## Uncharacterized protein (CRELD2) in Gallus gallus

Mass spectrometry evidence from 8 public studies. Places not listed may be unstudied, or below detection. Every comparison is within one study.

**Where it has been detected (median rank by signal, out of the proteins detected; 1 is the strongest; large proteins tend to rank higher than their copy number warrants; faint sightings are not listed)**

- bursa of Fabricius (Gallus gallus with Reticuloendotheliosis virus): #960 of 5600 (1 study)
- DT40 cells: #1900 of 5100 (2 studies, 1000 to 2800)
- liver: #2100 of 5300 (1 study)
- midbrain: #2800 of 5800 (1 study)
- chondrogenic micromass culture: #2900 of 5900 (1 study)
- brain: #3200 of 6300 (1 study)

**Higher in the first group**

- day 15 vs day 1 of chondrogenic culture, in chondrogenic micromass cultures from chicken embryonic limb bud chondroprogenitor cells: 1.6x (n=3)

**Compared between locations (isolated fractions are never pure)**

- migrasomes (collagen) vs cell body, in Gallus gallus embryo cells: 2.4x higher (n=3)
- migrasomes (trypsin) vs cell body, in Gallus gallus embryo cells: 2.8x higher (n=2)